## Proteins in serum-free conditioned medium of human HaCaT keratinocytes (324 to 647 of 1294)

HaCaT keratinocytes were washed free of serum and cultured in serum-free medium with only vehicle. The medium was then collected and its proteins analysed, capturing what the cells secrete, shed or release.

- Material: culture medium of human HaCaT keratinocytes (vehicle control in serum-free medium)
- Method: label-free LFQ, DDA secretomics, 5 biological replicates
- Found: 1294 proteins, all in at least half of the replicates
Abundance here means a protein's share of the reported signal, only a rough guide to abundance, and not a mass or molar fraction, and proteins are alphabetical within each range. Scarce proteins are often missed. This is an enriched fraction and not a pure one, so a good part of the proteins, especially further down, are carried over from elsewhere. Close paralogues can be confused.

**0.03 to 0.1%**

| symbol | protein name | known location |
| --- | --- | --- |
| ALDOC | Fructose-bisphosphate aldolase C |  |
| ANXA8 | Annexin A8 |  |
| AOC1 | Diamine oxidase [copper-containing] | secreted and extracellular space |
| APEX1 | DNA repair nuclease/redox regulator APEX1 | nucleus and nucleolus |
| ATP5F1A | ATP synthase F(1) complex subunit alpha, mitochondrial | mitochondrion and cell membrane |
| BMP3 | Bone morphogenetic protein 3 | secreted |
| CAP1 | Adenylyl cyclase-associated protein 1 | cell membrane |
| CAPZA1 | F-actin-capping protein subunit alpha-1 | cytoplasm and cytoskeleton |
| CBX3 | Chromobox protein homolog 3 | nucleus |
| CCT4 | T-complex protein 1 subunit delta | cytoplasm and melanosome |
| CCT8 | T-complex protein 1 subunit theta | cytoplasm and cytoskeleton |
| CFH | Complement factor H | secreted |
| CLIC1 | Chloride intracellular channel protein 1 | nucleus and cytoplasm |
| COL4A2 | Collagen alpha-2(IV) chain | secreted and extracellular space |
| COL7A1 | Collagen alpha-1(VII) chain | secreted and extracellular space |
| COX6B1 | Cytochrome c oxidase subunit 6B1 | mitochondrion |
| CTTN | Src substrate cortactin | cytoplasm and cytoskeleton |
| CYCS | Cytochrome c | mitochondrion |
| DNASE2 | Deoxyribonuclease-2-alpha | lysosome |
| FABP5 | Fatty acid-binding protein 5 | cytoplasm and nucleus |
| FH | Fumarate hydratase, mitochondrial | mitochondrion and cytoplasm |
| FSTL1 | Follistatin-related protein 1 | secreted |
| GGCT | Gamma-glutamylcyclotransferase |  |
| GLOD4 | Glyoxalase domain-containing protein 4 | mitochondrion |
| GOT1 | Aspartate aminotransferase, cytoplasmic | cytoplasm |
| GOT2 | Aspartate aminotransferase, mitochondrial | mitochondrion and cell membrane |
| GSR | Glutathione reductase, mitochondrial | mitochondrion and cytoplasm |
| H1-0 | Histone H1.0 | nucleus and chromosome |
| HINT1 | Adenosine 5'-monophosphoramidase HINT1 | cytoplasm and nucleus |
| HLA-A | HLA class I histocompatibility antigen, A alpha chain | cell membrane and endoplasmic reticulum |
| HMGB3 | High mobility group protein B3 | nucleus and chromosome |
| HNRNPAB | Heterogeneous nuclear ribonucleoprotein A/B | nucleus and cytoplasm |
| HSPA6/HSPA7 | Heat shock 70 kDa protein 6 |  |
| ITGBL1 | Integrin beta-like protein 1 | secreted |
| JAG1 | Protein jagged-1 | membrane and cell membrane |
| JUP | Junction plakoglobin | cell junction and adherens junction |
| KLK6 | Kallikrein-6 | secreted and nucleus |
| LDHB | L-lactate dehydrogenase B chain | cytoplasm and mitochondrion |
| LDLR | Low-density lipoprotein receptor | cell membrane and membrane |
| LGALS1 | Galectin-1 | secreted and extracellular space |
| LGMN | Legumain | lysosome |
| LMNB2 | Lamin-B2 | nucleus |
| MMP12 | Macrophage metalloelastase | secreted and extracellular space |
| NASP | Nuclear autoantigenic sperm protein | cytoplasm and nucleus |
| NECTIN4 | Nectin-4 | cell membrane and cell junction |
| NEDD8 | Ubiquitin-like protein NEDD8 | nucleus |
| NME1 | Nucleoside diphosphate kinase A | cytoplasm and nucleus |
| NSFL1C | NSFL1 cofactor p47 | nucleus and Golgi |
| NUCKS1 | Nuclear ubiquitous casein and cyclin-dependent kinase substrate 1 | nucleus and chromosome |
| NUMA1 | Nuclear mitotic apparatus protein 1 | nucleus and nucleoplasm |
| PA2G4 | Proliferation-associated protein 2G4 | cytoplasm and nucleus |
| PARP1 | Poly [ADP-ribose] polymerase 1 | chromosome and nucleus |
| PCNA | Proliferating cell nuclear antigen | nucleus |
| PDIA4 | Protein disulfide-isomerase A4 | endoplasmic reticulum and melanosome |
| PPA1 | Inorganic pyrophosphatase | cytoplasm |
| PPL | Periplakin | cell junction and desmosome |
| PRDX2 | Peroxiredoxin-2 | cytoplasm |
| PRKCSH | Glucosidase 2 subunit beta | endoplasmic reticulum |
| PRNP | Major prion protein | cell membrane and Golgi |
| PSMA2 | Proteasome subunit alpha type-2 | cytoplasm and nucleus |
| PSMA5 | Proteasome subunit alpha type-5 | cytoplasm and nucleus |
| PTGES3 | Prostaglandin E synthase 3 | cytoplasm |
| PTK7 | Inactive tyrosine-protein kinase 7 | membrane and cell junction |
| PTMA | Prothymosin alpha | nucleus |
| RNASET2 | Ribonuclease T2 | secreted and lysosome |
| RPL11 | Large ribosomal subunit protein uL5 | nucleus and nucleolus |
| RPL13A | Large ribosomal subunit protein uL13 | cytoplasm |
| RPL14 | Large ribosomal subunit protein eL14 | cytoplasm |
| RPL15 | Large ribosomal subunit protein eL15 | cytoplasm |
| RPL22 | Large ribosomal subunit protein eL22 | cytoplasm |
| RPL23 | Large ribosomal subunit protein uL14 | cytoplasm |
| RPL26/RPL26L1 | Large ribosomal subunit protein uL24 | cytoplasm |
| RPL28 | Large ribosomal subunit protein eL28 | cytoplasm |
| RPL29 | Large ribosomal subunit protein eL29 | cytoplasm |
| RPL34 | Large ribosomal subunit protein eL34 | cytoplasm and cytosol |
| RPL36 | Large ribosomal subunit protein eL36 | cytoplasm and cytosol |
| RPL7 | Large ribosomal subunit protein uL30 | cytoplasm |
| RPS17 | Small ribosomal subunit protein eS17 | cytoplasm and nucleus |
| RPS24 | Small ribosomal subunit protein eS24 | cytoplasm and nucleus |
| RPS28 | Small ribosomal subunit protein eS28 | cytoplasm and cytosol |
| RPS7 | Small ribosomal subunit protein eS7 | cytoplasm and cytoskeleton |
| S100A10 | Protein S100-A10 |  |
| S100A14 | Protein S100-A14 | cytoplasm |
| S100A6 | Protein S100-A6 | nucleus and cytoplasm |
| SERPINB7 | Serpin B7 | cytoplasm |
| SFPQ | Splicing factor, proline- and glutamine-rich | nucleus and cytoplasm |
| SGTA | Small glutamine-rich tetratricopeptide repeat-containing protein alpha | cytoplasm and nucleus |
| SNRPD1 | Small nuclear ribonucleoprotein Sm D1 | cytoplasm and cytosol |
| ST14 | Suppressor of tumorigenicity 14 protein | membrane |
| STMN1 | Stathmin | cytoplasm and cytoskeleton |
| SUB1 | Activated RNA polymerase II transcriptional coactivator p15 | nucleus |
| SYNCRIP | Heterogeneous nuclear ribonucleoprotein Q | cytoplasm and microsome |
| TIMP2 | Metalloproteinase inhibitor 2 | secreted |
| TMPO | Lamina-associated polypeptide 2, isoform alpha | nucleus and chromosome |
| TPD52L2 | Tumor protein D54 |  |
| TPR | Nucleoprotein TPR | nucleus and nuclear pore complex |
| TRIM29 | Tripartite motif-containing protein 29 | cytoplasm and lysosome |
| VDAC1 | Non-selective voltage-gated ion channel VDAC1 | mitochondrion and cell membrane |
| WARS1 | Tryptophan--tRNA ligase, cytoplasmic | cytoplasm |
| WFDC2 | WAP four-disulfide core domain protein 2 | secreted |

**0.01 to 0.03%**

| gene | protein | known location |
| --- | --- | --- |
| ACTR3 | Actin-related protein 3 | cytoplasm and cytoskeleton |
| ADAM9 | Disintegrin and metalloproteinase domain-containing protein 9 | cell membrane and secreted |
| ADGRG6 | Adhesion G-protein coupled receptor G6 | cell membrane |
| AHCY | Adenosylhomocysteinase | cytoplasm and melanosome |
| AHNAK2 | Protein AHNAK2 | nucleus |
| AIMP1 | Aminoacyl tRNA synthase complex-interacting multifunctional protein 1 | nucleus and cytoplasm |
| AK1 | Adenylate kinase isoenzyme 1 | cytoplasm |
| AKR1A1 | Aldo-keto reductase family 1 member A1 | cytoplasm and cytosol |
| ANP32B | Acidic leucine-rich nuclear phosphoprotein 32 family member B | nucleus and cytoplasm |
| ANXA3 | Annexin A3 |  |
| ANXA4 | Annexin A4 | zymogen granule membrane |
| ANXA5 | Annexin A5 |  |
| API5 | Apoptosis inhibitor 5 | nucleus and cytoplasm |
| ARHGDIB | Rho GDP-dissociation inhibitor 2 | cytoplasm and cytosol |
| ATP5F1B | ATP synthase F(1) complex subunit beta, mitochondrial | mitochondrion |
| ATP5PD | ATP synthase peripheral stalk subunit d, mitochondrial | mitochondrion |
| BANF1 | Barrier-to-autointegration factor | nucleus and chromosome |
| BCAM | Basal cell adhesion molecule | cell membrane |
| BCAP31 | B-cell receptor-associated protein 31 | endoplasmic reticulum |
| BCLAF1 | Bcl-2-associated transcription factor 1 | cytoplasm and nucleus |
| C1QBP | Complement component 1 Q subcomponent-binding protein, mitochondrial | mitochondrion and nucleus |
| CACYBP | Calcyclin-binding protein | nucleus and cytoplasm |
| CALM3/CALM2/CALM1/… | Calmodulin-3 | cytoplasm and cytoskeleton |
| CALU | Calumenin | endoplasmic reticulum and Golgi |
| CAND1 | Cullin-associated NEDD8-dissociated protein 1 | cytoplasm and nucleus |
| CAPG | Macrophage-capping protein | nucleus and cytoplasm |
| CAPRIN1 | Caprin-1 | cytoplasm and cytoplasmic ribonucleoprotein granule |
| CAPZB | F-actin-capping protein subunit beta | cytoplasm and cytoskeleton |
| CAT | Catalase | peroxisome |
| CAV1 | Caveolin-1 | Golgi and cell membrane |
| CAVIN3 | Caveolae-associated protein 3 | cytoplasm and membrane |
| CCT2 | T-complex protein 1 subunit beta | cytoplasm |
| CCT3 | T-complex protein 1 subunit gamma | cytoplasm |
| CCT5 | T-complex protein 1 subunit epsilon | cytoplasm and cytoskeleton |
| CCT6A | T-complex protein 1 subunit zeta | cytoplasm |
| CD46 | Membrane cofactor protein | cytoplasmic vesicle and secretory vesicle |
| CD59 | CD59 glycoprotein | cell membrane and secreted |
| CDA | Cytidine deaminase |  |
| CDC37 | Hsp90 co-chaperone Cdc37 | cytoplasm |
| CDV3 | Protein CDV3 homolog | cytoplasm |
| CELSR2 | Cadherin EGF LAG seven-pass G-type receptor 2 | cell membrane |
| CLTB | Clathrin light chain B | cytoplasmic vesicle membrane and membrane |
| CNDP2 | Cytosolic non-specific dipeptidase | cytoplasm |
| CNTN1 | Contactin-1 | cell membrane |
| COL17A1 | Collagen alpha-1(XVII) chain | cell junction and hemidesmosome |
| COL18A1 | Collagen alpha-1(XVIII) chain | secreted and extracellular space |
| CORO1C | Coronin-1C | cell membrane and cell projection |
| COX5A | Cytochrome c oxidase subunit 5A, mitochondrial | mitochondrion |
| COX5B | Cytochrome c oxidase subunit 5B, mitochondrial | mitochondrion |
| CRIM1 | Cysteine-rich motor neuron 1 protein | secreted and cell membrane |
| CRIP2 | Cysteine-rich protein 2 |  |
| CROCC | Rootletin | cytoplasm and cytoskeleton |
| CSRP1 | Cysteine and glycine-rich protein 1 | nucleus |
| CTSC | Dipeptidyl peptidase 1 | lysosome |
| CTSL | Procathepsin L | lysosome and apical cell membrane |
| CXCL16 | C-X-C motif chemokine 16 | cell membrane and secreted |
| DBNL | Drebrin-like protein | cytoplasm and cytoskeleton |
| DDX17 | Probable ATP-dependent RNA helicase DDX17 | nucleus and nucleolus |
| DEK | Protein DEK | nucleus |
| DKK3 | Dickkopf-related protein 3 | secreted |
| DLD | Dihydrolipoyl dehydrogenase, mitochondrial | mitochondrion and nucleus |
| DNAJC8 | DnaJ homolog subfamily C member 8 | nucleus |
| DPP3 | Dipeptidyl peptidase 3 | cytoplasm and cytosol |
| DSTN | Destrin |  |
| EDF1 | Endothelial differentiation-related factor 1 | cytoplasm and nucleus |
| EIF2S2 | Eukaryotic translation initiation factor 2 subunit 2 | cytoplasm and cytosol |
| EIF2S3/EIF2S3B | Eukaryotic translation initiation factor 2 subunit 3 | cytoplasm and cytosol |
| EIF3A | Eukaryotic translation initiation factor 3 subunit A | cytoplasm |
| EIF3I | Eukaryotic translation initiation factor 3 subunit I | cytoplasm |
| EIF3J | Eukaryotic translation initiation factor 3 subunit J | cytoplasm |
| EIF4A1/EIF4A2 | Eukaryotic initiation factor 4A-I | cytoplasm and perinuclear region |
| EIF4G1 | Eukaryotic translation initiation factor 4 gamma 1 | cytoplasm and nucleus |
| EIF4H | Eukaryotic translation initiation factor 4H | cytoplasm and perinuclear region |
| ENSA | Alpha-endosulfine | cytoplasm |
| EPHA1 | Ephrin type-A receptor 1 | cell membrane |
| ERP29 | Endoplasmic reticulum resident protein 29 | endoplasmic reticulum and melanosome |
| EWSR1 | RNA-binding protein EWS | nucleus and cytoplasm |
| FKBP4 | Peptidyl-prolyl cis-trans isomerase FKBP4 | cytoplasm and cytosol |
| FN1 | Fibronectin | secreted and extracellular space |
| FTH1 | Ferritin heavy chain | cytoplasm and lysosome |
| FZD6 | Frizzled-6 | membrane and cell membrane |
| GALNT5 | Polypeptide N-acetylgalactosaminyltransferase 5 | Golgi |
| GGH | Gamma-glutamyl hydrolase | secreted and extracellular space |
| GLO1 | Lactoylglutathione lyase |  |
| GLUD1/GLUD2 | Glutamate dehydrogenase 1, mitochondrial | mitochondrion and endoplasmic reticulum |
| GM2A | Ganglioside GM2 activator | lysosome |
| GNPTG | N-acetylglucosamine-1-phosphotransferase subunit gamma | secreted and Golgi |
| GNS | N-acetylglucosamine-6-sulfatase | lysosome |
| GSTO1 | Glutathione S-transferase omega-1 | cytoplasm and cytosol |
| H1-10 | Histone H1.10 | nucleus and chromosome |
| H2AZ2/H2AZ1 | Histone H2A.V | nucleus and chromosome |
| HEBP2 | Heme-binding protein 2 | cytoplasm and mitochondrion |
| HEXB | Beta-hexosaminidase subunit beta | lysosome and cytoplasmic vesicle |
| HLA-C | HLA class I histocompatibility antigen, C alpha chain | cell membrane and endoplasmic reticulum |
| HNRNPA0 | Heterogeneous nuclear ribonucleoprotein A0 | nucleus |
| HNRNPL | Heterogeneous nuclear ribonucleoprotein L | nucleus and nucleoplasm |
| HPRT1 | Hypoxanthine-guanine phosphoribosyltransferase | cytoplasm |
| HSP90AB2P | Putative heat shock protein HSP 90-beta 2 | cytoplasm |
| HSPA9 | Stress-70 protein, mitochondrial | mitochondrion and nucleus |
| IDH1 | Isocitrate dehydrogenase [NADP] cytoplasmic | cytoplasm and cytosol |
| KLK13 | Kallikrein-13 | secreted |
| KRT2 | Keratin, type II cytoskeletal 2 epidermal | cytoplasm |
| LAD1 | Ladinin-1 | secreted and extracellular space |
| LAMB1 | Laminin subunit beta-1 | secreted and extracellular space |
| LAP3 | Cytosol aminopeptidase | cytoplasm |
| LGALS3 | Galectin-3 | cytoplasm and nucleus |
| LGALS7 | Galectin-7 | cytoplasm and nucleus |
| LIMA1 | LIM domain and actin-binding protein 1 | cytoplasm and cell junction |
| LRRC59 | Leucine-rich repeat-containing protein 59 | microsome membrane and endoplasmic reticulum |
| LRRFIP1 | Leucine-rich repeat flightless-interacting protein 1 | nucleus and cytoplasm |
| LTA4H | Leukotriene A-4 hydrolase | cytoplasm |
| LYPD3 | Ly6/PLAUR domain-containing protein 3 | cell membrane |
| MAP4 | Microtubule-associated protein 4 | cytoplasm and cytoskeleton |
| MARCKS | Myristoylated alanine-rich C-kinase substrate | cell membrane and cytoplasm |
| MATR3 | Matrin-3 | nucleus |
| MKI67 | Proliferation marker protein Ki-67 | chromosome and nucleus |
| MMP10 | Stromelysin-2 | secreted and extracellular space |
| MMP28 | Matrix metalloproteinase-28 | secreted and extracellular space |
| MMP7 | Matrilysin | secreted and extracellular space |
| MTPN | Myotrophin | cytoplasm and nucleus |
| MVP | Major vault protein | cytoplasm and nucleus |
| MYDGF | Myeloid-derived growth factor | secreted and endoplasmic reticulum |
| MYL12A/MYL12B | Myosin regulatory light chain 12A |  |
| NACA | Nascent polypeptide-associated complex subunit alpha, muscle-specific form | cytoplasm and nucleus |
| NAP1L4 | Nucleosome assembly protein 1-like 4 | nucleus and cytoplasm |
| NIBAN2 | Protein Niban 2 | cytoplasm and cytosol |
| NIT2 | Omega-amidase NIT2 | cytoplasm |
| NMU | Neuromedin-U | secreted |
| NOTCH1 | Neurogenic locus notch homolog protein 1 | cell membrane and late endosome membrane |
| NUCB2 | Nucleobindin-2 | Golgi and membrane |
| NUDC | Nuclear migration protein nudC | cytoplasm and cytoskeleton |
| NUDT5 | ADP-sugar pyrophosphatase | nucleus |
| OLFML2A | Olfactomedin-like protein 2A | secreted |
| PAK2 | Serine/threonine-protein kinase PAK 2 | cytoplasm and nucleus |
| PCBP1 | Poly(rC)-binding protein 1 | nucleus and cytoplasm |
| PCMT1 | Protein-L-isoaspartate(D-aspartate) O-methyltransferase | cytoplasm and cytosol |
| PCNP | PEST proteolytic signal-containing nuclear protein | nucleus |
| PFDN2 | Prefoldin subunit 2 | nucleus and cytoplasm |
| PFDN6 | Prefoldin subunit 6 |  |
| PGD | 6-phosphogluconate dehydrogenase, decarboxylating | cytoplasm |
| PHGDH | D-3-phosphoglycerate dehydrogenase |  |
| PIR | Pirin | nucleus and cytoplasm |
| PITPNB | Phosphatidylinositol transfer protein beta isoform | Golgi and endoplasmic reticulum |
| PLTP | Phospholipid transfer protein | secreted and nucleus |
| PNPO | Pyridoxine-5'-phosphate oxidase |  |
| PPIF | Peptidyl-prolyl cis-trans isomerase F, mitochondrial | mitochondrion |
| PRDX3 | Thioredoxin-dependent peroxide reductase, mitochondrial | mitochondrion and cytoplasm |
| PSMA3 | Proteasome subunit alpha type-3 | cytoplasm and nucleus |
| PSMA4 | Proteasome subunit alpha type-4 | cytoplasm and nucleus |
| PSMB5 | Proteasome subunit beta type-5 | cytoplasm and nucleus |
| PSMB6 | Proteasome subunit beta type-6 | cytoplasm and nucleus |
| PSMB7 | Proteasome subunit beta type-7 | cytoplasm and nucleus |
| PSMB8 | Proteasome subunit beta type-8 | cytoplasm and nucleus |
| PSME2 | Proteasome activator complex subunit 2 |  |
| PTBP1 | Polypyrimidine tract-binding protein 1 | nucleus |
| PTPRF | Receptor-type tyrosine-protein phosphatase F | membrane |
| PTPRK | Receptor-type tyrosine-protein phosphatase kappa | cell junction and adherens junction |
| PTPRZ1 | Receptor-type tyrosine-protein phosphatase zeta | cell membrane and secreted |
| PYGL | Glycogen phosphorylase, liver form | cytoplasm and cytosol |
| RBBP4 | Histone-binding protein RBBP4 | nucleus and chromosome |
| RCC2 | Protein RCC2 | nucleus and nucleolus |
| RCN1 | Reticulocalbin-1 | endoplasmic reticulum |
| RDX | Radixin | cell membrane and cytoplasm |
| RPL23A | Large ribosomal subunit protein uL23 | cytoplasm and nucleus |
| RPL35 | Large ribosomal subunit protein uL29 | cytoplasm |
| RPL35A | Large ribosomal subunit protein eL33 | cytoplasm |
| RPL36AL/RPL36A | Ribosomal protein eL42-like | cytoplasm |
| RPL9 | Large ribosomal subunit protein uL6 | cytoplasm |
| RPLP0/RPLP0P6 | Large ribosomal subunit protein uL10 | nucleus and cytoplasm |
| RPS15A | Small ribosomal subunit protein uS8 | cytoplasm and nucleus |
| RPS29 | Small ribosomal subunit protein uS14 | cytoplasm and cytosol |
| RPS3 | Small ribosomal subunit protein uS3 | cytoplasm and nucleus |
| RPS5 | Small ribosomal subunit protein uS7 | cytoplasm and nucleus |
| RPSA | Small ribosomal subunit protein uS2 | cell membrane and cytoplasm |
| RRBP1 | Ribosome-binding protein 1 | endoplasmic reticulum |
| RUVBL1 | RuvB-like 1 | nucleus and nucleoplasm |
| S100A13 | Protein S100-A13 | cytoplasm and secreted |
| S100A9 | Protein S100-A9 | secreted and cytoplasm |
| SAFB | Scaffold attachment factor B1 | nucleus |
| SARG | Specifically androgen-regulated gene protein | cytoplasm |
| SARNP | SAP domain-containing ribonucleoprotein | nucleus |
| SECTM1 | Secreted and transmembrane protein 1 | cell membrane and secreted |
| SEMA3A | Semaphorin-3A | secreted |
| SEMA4B | Semaphorin-4B | membrane |
| SEMA5A | Semaphorin-5A | membrane |
| SEPTIN2 | Septin-2 | cytoplasm and cytoskeleton |
| SEPTIN7 | Septin-7 | cytoplasm and chromosome |
| SEPTIN9 | Septin-9 | cytoplasm and cytoskeleton |
| SERBP1 | SERPINE1 mRNA-binding protein 1 | cytoplasm and nucleus |
| SERPINB1 | Leukocyte elastase inhibitor | secreted and cytoplasm |
| SERPINH1 | Serpin H1 | endoplasmic reticulum |
| SF3B2 | Splicing factor 3B subunit 2 | nucleus |
| SF3B5 | Splicing factor 3B subunit 5 | nucleus |
| SNCG | Gamma-synuclein | cytoplasm and perinuclear region |
| SNRNP70 | U1 small nuclear ribonucleoprotein 70 kDa | nucleus and nucleoplasm |
| SNRPE | Small nuclear ribonucleoprotein E | cytoplasm and cytosol |
| SORD | Sorbitol dehydrogenase | mitochondrion and cell projection |
| SPARC | SPARC | secreted and extracellular space |
| SPRR1B | Cornifin-B | cytoplasm |
| SPTBN1 | Spectrin beta chain, non-erythrocytic 1 | cytoplasm and cytoskeleton |
| SRP14 | Signal recognition particle 14 kDa protein | cytoplasm |
| SRP9 | Signal recognition particle 9 kDa protein | cytoplasm |
| SRSF3 | Serine/arginine-rich splicing factor 3 | nucleus and cytoplasm |
| SSBP1 | Single-stranded DNA-binding protein, mitochondrial | mitochondrion |
| SUMO2/SUMO3 | Small ubiquitin-related modifier 2 | nucleus and pml body |
| TAF15 | TATA-binding protein-associated factor 2N | nucleus and cytoplasm |
| TCOF1 | Treacle protein | nucleus and nucleolus |
| TFRC | Transferrin receptor protein 1 | cell membrane and melanosome |
| TMOD3 | Tropomodulin-3 | cytoplasm and cytoskeleton |
| TNFRSF11B | Tumor necrosis factor receptor superfamily member 11B | secreted |
| TNKS1BP1 | 182 kDa tankyrase-1-binding protein | nucleus and cytoplasm |
| TPD52 | Tumor protein D52 |  |
| TPM2 | Tropomyosin beta chain | cytoplasm and cytoskeleton |
| TPP1 | Tripeptidyl-peptidase 1 | lysosome and melanosome |
| TRIM28 | Transcription intermediary factor 1-beta | nucleus |
| TUBB | Tubulin beta chain | cytoplasm and cytoskeleton |
| UBA1 | Ubiquitin-like modifier-activating enzyme 1 | cytoplasm and mitochondrion |
| UBE2L3/UBE2L5 | Ubiquitin-conjugating enzyme E2 L3 | nucleus and cytoplasm |
| UBE2V2 | Ubiquitin-conjugating enzyme E2 variant 2 |  |
| UQCRB | Cytochrome b-c1 complex subunit 7 | mitochondrion |
| VDAC2 | Non-selective voltage-gated ion channel VDAC2 | mitochondrion and membrane |
| YBX1 | Y-box-binding protein 1 | cytoplasm and nucleus |
| YBX3 | Y-box-binding protein 3 | cytoplasm and nucleus |
| YWHAH | 14-3-3 protein eta |  |